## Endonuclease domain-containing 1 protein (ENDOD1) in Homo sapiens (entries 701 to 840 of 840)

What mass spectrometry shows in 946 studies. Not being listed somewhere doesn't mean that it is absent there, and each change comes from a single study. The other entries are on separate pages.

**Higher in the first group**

- human PANC-1 pancreatic cancer cells | PRLX-93936 (500 nM, 10 h) vs DMSO | 1.5-fold (n=3)
- human pancreatic ductal adenocarcinoma cells | sotorasib (5 days) vs DMSO | 1.6-fold (n=3)
- pancreatic cells differentiated in vitro from human embryonic stem cell line HUES8 | day 59 duct-like organoids vs day 13 pancreatic progenitors | 2.7-fold (n=3)
- human PaTu-8902 pancreatic cancer cells | 500 nM brequinar (7 days) vs DMSO | 1.3-fold (n=3)
- human PC-3 prostate cancer cells | long-term zinc treatment vs untreated | 1.6-fold (n=3)
- erythrocyte membrane vesicles from human donor erythrocytes, purified by ultracentrifugation on a citrate cushion | blood frozen at -80 °C for 21 days vs fresh, ultracentrifuged vesicles | 3.2-fold (n=3)
- human ReNcell neural stem cells differentiated into neurons | day 8 vs day 0 of neuronal induction, 2D culture | 1.7-fold (n=2)
- human ReNcell neural stem cells differentiated into neurons | day 18 vs day 0 of neuronal induction, 2D culture | 4.1-fold (n=2)
- human ReNcell neural stem cells differentiated into neurons | day 8 vs day 0 of neuronal induction, 3D culture | 2.2-fold (n=2)
- human ReNcell neural stem cells differentiated into neurons | day 18 vs day 0 of neuronal induction, 3D culture | 3.5-fold (n=2)
- right ventricular myocardium of human hearts | HFrEF with right ventricular dysfunction vs non-failing donor hearts | 1.9-fold (n=10)
- human RPE1 cells arrested in G1 with palbociclib | palbociclib 6 days vs 2 days | 1.4-fold (n=3)
- human RPE1 cells arrested in G1 with palbociclib | palbociclib alone (enlarged) vs palbociclib plus Torin1 for 6 days | 1.4-fold (n=3)
- in vitro differentiated human SGBS adipocytes | 10 µM TBBPA vs DMSO (8 days) | 1.8-fold (n=4)
- human SH-SY5Y neuroblastoma cells | heterozygous USP7 knockout vs wild type, undifferentiated | 2.1-fold (n=3)
- human SH-SY5Y neuroblastoma cells | FT671 vs DMSO, undifferentiated | 3-fold (n=3)
- human SH-SY5Y neuroblastoma cells | retinoic acid in 10% FBS for 6 days vs undifferentiated | 4.4-fold (n=3)
- human SH-SY5Y neuroblastoma cells | retinoic acid then retinoic acid plus TPA in 10% FBS for 6 days vs undifferentiated | 7.7-fold (n=3)
- human SH-SY5Y neuroblastoma cells | differentiation for 10 days vs undifferentiated, wild type | 1.8-fold (n=3)
- full-thickness skin biopsies from leg wounds of healthy older adults | 2 days after wounding vs 1 day after wounding | 1.3-fold (n=14)
- formalin-fixed paraffin-embedded soft tissue sarcoma tumours from patients | leiomyosarcoma vs undifferentiated pleomorphic sarcoma | 1.5-fold (n=10)
- human SUM159 breast cancer cells | MZ1-resistant vs parental | quantified only in MZ1-resistant (n=4)
- in vitro stimulated primary human T cells | chronic vs acute stimulation at day 6 | 2.2-fold (n=3)
- in vitro stimulated primary human T cells | chronic vs acute stimulation at day 8 | 3.4-fold (n=3)
- human THP-1 cells | Semliki Forest virus infection vs mock | 3.4-fold (n=4)
- PMA-differentiated human THP-1 macrophages | heat-inactivated MVA (12 h) vs mock-infected (12 h) | 1.5-fold (n=2)
- PMA-differentiated human THP-1 macrophages vs human THP-1 cells | PMA-differentiated M0 macrophages vs undifferentiated THP-1 monocytes | 1.6-fold (n=3)
- human naive pluripotent stem cells differentiated in 2D culture toward trophectoderm | 2% DMSO vs N2B27 medium without DMSO | 1.9-fold
- human U251 glioblastoma cells under continuous temozolomide treatment | temozolomide for 6 days vs untreated | 1.6-fold (n=5)
- human umbilical vein endothelial cells (HUVEC) cultured under flow or static conditions | laminar vs oscillatory shear stress | 1.9-fold (n=4)
- urine of adult people | CKD stage 3 vs healthy controls | 2.4-fold (n=6)
- urine of people in living kidney transplantation | recipients 4 weeks after transplantation vs donors before transplantation | 2.6-fold (n=23)
- urine of people in living kidney transplantation | recipients 1 year after transplantation vs donors before transplantation | 3.7-fold (n=4)
- tissue-engineered human veins | reconditioning with whole blood vs decellularized | 5.7-fold (n=15)
- human WI-38 fibroblast cells | aging vs control | 2-fold

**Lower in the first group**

- human 22Rv1 prostate cancer cells vs human RWPE-1 benign prostate epithelial cells | 22Rv1 prostate cancer cells vs benign RWPE-1 cells, both in MEM | 2.1-fold (n=3)
- migrasomes purified from human 786-O renal carcinoma cells | ITM2B knockdown vs control | 2-fold (n=3)
- human A549 cells | PR8 virus with NS1 F103/M106 infection vs mock | 1.5-fold (n=6)
- aortic valve tissue from human patients | severe calcific aortic stenosis vs non-stenotic controls | 3.5-fold (n=9)
- large extracellular vesicles isolated from blood plasma of healthy adults | 7 days storage vs immediate processing, citrate tube | 4.3-fold (n=3)
- surgically resected breast tissue from patients with triple-negative breast cancer | triple-negative breast tumor vs matched adjacent non-tumor tissue | 1.6-fold (n=9)
- human BT-549 breast cancer cells vs human MCF-10A breast epithelial cells | BT-549 triple-negative breast cancer cells vs non-tumorigenic MCF-10A cells | 24-fold (n=9)
- human C3A hepatocellular carcinoma cells | 3D culture vs 2D culture | 2.1-fold (n=3)
- engineered cardiac microtissues from human embryonic stem cell-derived cardiomyocytes and fibroblasts | hESC-macrophage engraftment vs no macrophages, day 3 | 1.5-fold (n=7)
- brain microvessels isolated from post-mortem human cortex | development group (neonates and infants) vs children and adults | 1.6-fold (n=10)
- cerebrospinal fluid from human patients | subarachnoid hemorrhage vs control | 1.3-fold (n=4)
- extracellular vesicles isolated from the interstitium of human colon tissue | colon tumour vs non-tumour mucosa | 2.9-fold (n=10)
- formalin-fixed paraffin-embedded tissue from colorectal cancer patients | primary colorectal cancer tumour vs normal colon tissue | 1.6-fold (n=16)
- colon tissue from colorectal cancer patients | colorectal cancer tumor vs adjacent normal tissue | 1.9-fold (n=45)
- colorectal carcinoma tissue vs colorectal adenoma tissue | colorectal cancer vs adenoma | 1.5-fold (n=30)
- colorectal adenocarcinoma tissue of colorectal cancer patients vs colonic mucosa of colorectal cancer patients | colorectal adenocarcinoma vs matched benign colonic mucosa | 1.9-fold (n=15)
- cultured human cells (FamC set) | Torin vs DMSO | 1.5-fold (n=4)
- esophageal biopsies from people | active eosinophilic esophagitis vs controls without active disease | 2-fold (n=15)
- laser-microdissected epithelial cells from human fallopian tube lesions and high-grade serous carcinoma | invasive carcinoma vs FOXJ1-negative epithelium | 1.6-fold (n=6)
- human H460 lung cancer cells | TM9SF2 knockdown vs non-targeting shRNA control | 1.6-fold (n=3)
- human HCT116 colorectal cancer cells | BRG1 knockout after 8 months vs early time point | 1.5-fold (n=2)
- human HEK293 Flp-In T-REx cells | ATP5MG-tFT expression vs no fusion protein | quantified only in no fusion (n=4)
- human HT-1080 cells | NCGC-6782 (1 µM, 24 h) vs DMSO | 1.6-fold (n=4)
- NP-40-insoluble fraction of human IMR90 lung fibroblasts | replicative senescent vs proliferative | 2.8-fold (n=4)
- NP-40-insoluble fraction of human IMR90 lung fibroblasts | replicative senescent vs proliferative, both ATP-supplemented | quantified only in Proliferative ATP (n=4)
- NP-40-soluble fraction of human IMR90 lung fibroblasts | replicative senescent vs proliferative | 4.3-fold (n=4)
- NP-40-soluble fraction of human IMR90 lung fibroblasts | replicative senescent vs proliferative, both ATP-supplemented | 4.1-fold (n=4)
- total lysate of human IMR90 lung fibroblasts | replicative senescent vs proliferative | 4-fold (n=4)
- human IMR90 lung fibroblasts | replicative senescent vs proliferative cells | 3.3-fold (n=4)
- human IMR90 lung fibroblasts | replicative senescence vs proliferative cells | 3.4-fold (n=4)
- human IMR90 lung fibroblasts | replicative senescence vs proliferative | 2.5-fold (n=4)
- human IMR90 lung fibroblasts | replicative senescence vs proliferative, both treated with 8 uM Bortezomib for 4 h | 2.9-fold (n=4)
- human H9 embryonic stem cell-derived induced neurons at day 12 of differentiation | FAM134C-GFP rescue vs double knockout without rescue | 1.3-fold (n=3)
- human induced pluripotent stem cells 201B7 vs human dermal fibroblasts HDF1388 in culture | iPSC 201B7 vs parental dermal fibroblasts | 16-fold (n=3)
- human jejunal enteroids derived from adult stem cells | basal-out suspension culture vs Matrigel culture, both in differentiation medium for 6 days | 3.2-fold (n=4)
- human JeKo-1 mantle cell lymphoma cells with CRISPR activation | RNF19B activation vs non-targeting control, both after CTL019 CAR-T cells | 1.5-fold (n=3)
- human K029A melanoma cells | pitavastatin plus GGPP vs pitavastatin alone, in BRAF-inhibitor resistant cells | 1.3-fold (n=3)
- kidney organoids differentiated from human induced pluripotent stem cells | day 34 vs day 22 of differentiation | 2.3-fold (n=3)
- fresh-frozen tumour tissue from patients with liver or bile duct cancers | hepatocellular carcinoma vs intrahepatic cholangiocarcinoma on normal liver | 2.8-fold (n=6)
- human LM3 hepatocellular carcinoma cells | MALAT1 knockdown vs negative control | quantified only in control (n=3)
- human LNCaP prostate cancer cells grown as 3D organoids in matrix | apalutamide-resistant vs parental | 2.2-fold (n=4)
- lung tissue of non-small cell lung cancer patients | lung tumor vs normal tumor-adjacent tissue | 1.8-fold (n=25)
- early-stage non-small cell lung cancer tumours | large cell neuroendocrine carcinoma vs adenocarcinoma | 1.6-fold (n=10)
- human MCF-7 breast cancer cells | 3T3-L1A-derived extracellular vesicles (2 µg/ml, 48 h) vs untreated | 1.5-fold (n=9)
- human MCF7 breast cancer cells | long-term estrogen-deprived (LTED) vs parental, both serum-starved and unstimulated | 2.2-fold (n=3)
- human MCF7 breast cancer cells | long-term estrogen-deprived (LTED) cells in their own estrogen-free medium vs parental cells in normal medium | 1.8-fold (n=3)
- human MCF7 breast cancer cells | tamoxifen-resistant (TAMR) cells with 4-hydroxytamoxifen vs parental cells in normal medium | 1.5-fold (n=3)
- human MCF7 breast cancer cells | long-term estrogen deprivation vs parental regular medium | 2.3-fold (n=3)
- primary human monocyte-derived macrophages differentiated in vitro from blood CD14+ monocytes | M2a (M-CSF, then IL-4 and IL-13) vs M1 (GM-CSF, then LPS and IFN-γ) | quantified only in M1 (n=4)
- orthotopic tumours from human VCaP prostate cancer cells grown in the prostate of male nude mice | castration-resistant VCaP-CR vs hormone-naive VCaP tumours | 8.1-fold (n=3)
- human RD embryonal rhabdomyosarcoma cells | STAU1 knockdown vs control | 3.9-fold (n=3)
- human induced pluripotent stem cell-derived retinal pigment epithelium monolayers | 48 h after enzymatic dissociation vs undissociated monolayer | 1.4-fold (n=3)
- human U-2 OS osteosarcoma cells | 32 °C vs 37 °C in non-silencing control cells | 2.1-fold (n=4)
- human U-2 OS osteosarcoma cells | 32 °C vs 37 °C in CPSF6 knockdown cells | 1.7-fold (n=4)
- urine of human adults | Crohn's disease vs ulcerative colitis | 1.5-fold (n=50)
- laser-microdissected formalin-fixed post-mortem human brain tissue | MS chronic inactive lesion vs control white matter | 2.4-fold (n=3)
- laser-microdissected formalin-fixed post-mortem human brain tissue | MS chronic inactive lesion vs MS periplaque white matter | 2.6-fold (n=3)

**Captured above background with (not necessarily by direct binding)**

- neutravidin pull-downs of clicked probe-labeled proteins from human epithelial cancer cells | x-alk-IAA probe with UV vs DMSO vehicle | quantified only in x-alk-IAA UV (n=4)
- neutravidin pull-downs of clicked probe-labeled proteins from human epithelial cancer cells | x-alk-IAA probe with UV vs without UV | 12-fold (n=4)
- anti-HA pull-downs from human glioblastoma cells | CD47 pull-down vs control vector | 3-fold (n=3)
- anti-GFP pull-downs from human HEK293 cells | GFP-NRBP1 pull-down vs wild-type cells (no GFP), untreated | 2.3-fold (n=5, technical repeats)
- streptavidin pull-downs of biotinylated proteins from human HEK293T cells transiently expressing APEX2 fusion proteins | GPER1-APEX2 proximity labelling vs APEX2-NES control | 7.5-fold (n=3)
- streptavidin pull-downs of biotinylated proteins from human HEK293T cells transiently expressing APEX2 fusion proteins | GPER1-APEX2 with estradiol vs APEX2-NES control | 14-fold (n=3)
- human HEK293T cells expressing EMC3-mScarlet epitope-tag constructs | ER-tag anti-HA IP vs control-tag IP | quantified only in ER IP (n=3)
- streptavidin pull-downs from human cells with doxycycline-induced NRAS Q61R expression after 14 days of senescence induction | 673A-MA probe pull-down vs DMSO no-probe control | 6.9-fold (n=4)
- probe-labelled, click-enriched proteins from human PANC-1 cells overexpressing ZDHHC20 | ZDHHC20(Y181G) vs wild-type ZDHHC20, both labelled with 18-Bz probe | quantified only in Y181G mutant (n=4)
- streptavidin pull-downs from patient-derived glioblastoma culture U3047MG | endocytosed biotinylated capture vs control capture, hypoxia | 11-fold (n=3)
- primary high-grade serous ovarian cancer cells derived from patient ascites and cultured ex vivo | 3D spheres enriched for cancer stem cells vs adherent 2D culture | 1.9-fold (n=10)
- anti-HA pull-downs from human renal proximal tubule epithelial cells with CLCN5 deleted | HA-tagged wild-type ClC-5 pull-down vs control pull-down | 2.6-fold (n=3)
- biotin-azide Neutravidin pull-downs of photo-crosslinked probe-labelled proteins from human SJSA-1 cells | OB-b3 probe (1 µM) vs null probe (20 µM) | quantified only in OB-b3 probe (n=4)
- biotin-azide Neutravidin pull-downs of photo-crosslinked probe-labelled proteins from human SJSA-1 cells | OP-1 probe (10 µM) vs null probe (20 µM) | quantified only in OP-1 probe (n=4)
- biotin-azide Neutravidin pull-downs of photo-crosslinked probe-labelled proteins from human SJSA-1 cells | PP-2 probe (5 µM) vs null probe (20 µM) | quantified only in PP-2 probe (n=4)
- streptavidin-type (NeutrAvidin) enrichment of probe-labelled proteins from human SJSA-1 cells | OB-b3 probe vs parent compound OB-b alone | quantified only in probe (n=4)

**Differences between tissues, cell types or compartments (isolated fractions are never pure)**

- Homo sapiens extracellular vesicles | adipocyte-fraction EVs vs stromal vascular fraction EVs | 1.5-fold lower (n=11)
- Homo sapiens | primary adipocytes vs stromal vascular fraction | 6.7-fold lower (n=7)
- extracellular vesicles isolated by density gradient from postmortem brain tissue of individuals with Alzheimer's disease | density fraction 4 (endo-lysosomal-enriched EVs) vs fraction 1 (plasma membrane-enriched EVs) | 1.9-fold higher (n=8)
- extracellular vesicles isolated by density gradient from postmortem brain tissue of individuals with Alzheimer's disease | density fraction 7 (mitochondria-enriched EVs) vs fraction 4 (endo-lysosomal-enriched EVs) | 1.7-fold higher (n=8)
- extracellular vesicles isolated by density gradient from postmortem brain tissue of individuals with Alzheimer's disease | density fraction 8 vs fraction 1 | 3.1-fold higher (n=5)
- Homo sapiens CD4+ T cells | membrane/organelle fraction vs cytosol, resting cells | 6.1-fold higher (n=3)
- Homo sapiens cerebrospinal fluid | extracellular vesicles vs input CSF | 5.5-fold lower (n=2, technical repeats)
- Homo sapiens | cultured fibroblasts vs cultured keratinocytes | 2.7-fold lower (n=5)
- laser-microdissected epithelial cells from human fallopian tube lesions and high-grade serous carcinoma | FOXJ1-positive vs FOXJ1-negative epithelium | 1.6-fold lower (n=25)
- laser-capture microdissected formalin-fixed lung tissue from humans | fibroblastic foci vs IPF alveoli | 1.7-fold lower (n=12)
- Homo sapiens | foreskin fibroblasts vs H9 embryonic stem cells | 2.8-fold higher (n=3)
- Homo sapiens | foreskin fibroblasts vs HS980 embryonic stem cells | 3.6-fold higher (n=3)
- Homo sapiens | HCT116 vs HCT15 cells, both with BSA vehicle | 1.5-fold higher (n=6)
- human HEK293T cells expressing cleavable epitope-tagged REEP5 | microsomes vs cell lysate | 1.9-fold higher (n=3)
- human HEK293T cells expressing cleavable epitope-tagged SEC61b | microsomes vs cell lysate | 2.9-fold higher (n=3)
- Homo sapiens | hepatic stellate cells vs hepatocytes | 16-fold higher (n=3)
- Homo sapiens | HepG2 cells vs PH5CH hepatocytes | 2.8-fold higher (n=3)
- Homo sapiens | HLE cells vs PH5CH hepatocytes | 4.2-fold higher (n=3)
- Homo sapiens | HT-29 cells vs iPSCs | 6.6-fold higher (n=3)
- Homo sapiens | HUVECs vs iPSCs | 25-fold higher (n=3)
- Homo sapiens iPSC-derived cortical neurons | neurites vs somata, wild-type ZNF804A | 2.6-fold higher (n=5)
- Homo sapiens | KURAMOCHI vs OVSAHO cells | 4.2-fold higher (n=6)
- Homo sapiens | KURAMOCHI vs NIHOVCAR3 cells | 3.6-fold higher (n=6)
- sorted cells of the IDH1-mutant astrocytoma-derived line LGG275 after growth factor withdrawal | CD44-negative GLAST-negative oligodendrocyte-like cells vs CD44-positive GLAST-positive astrocyte-like cells | 4.3-fold lower (n=3)
- Homo sapiens | liver sinusoidal endothelial cells vs hepatocytes | 8.5-fold higher (n=3)
- extracellular vesicles from human MDA-MB-231 breast cancer cells | MoVes vs small EVs | 4.7-fold higher (n=3)
- Homo sapiens | islets vs exocrine tissue, non-pregnant | 1.7-fold higher (n=6)
- Homo sapiens prefrontal cortex | large EVs vs small EVs, both from non-demented controls | 2.5-fold lower (n=3, technical repeats)
- Homo sapiens cell surface | RS4;11 B-ALL cells vs EBV B lymphoblastoid cells | quantified only in RS4;11 (n=3)
- Homo sapiens | fibroblast-like synoviocytes vs mesenchymal stromal cells | 3-fold higher (n=5)
- Homo sapiens | whole adipose tissue vs stromal vascular fraction | 2.5-fold lower (n=7)
- laser-microdissected formalin-fixed post-mortem human brain tissue | white matter vs cortex in control brain | 3.3-fold higher (n=3)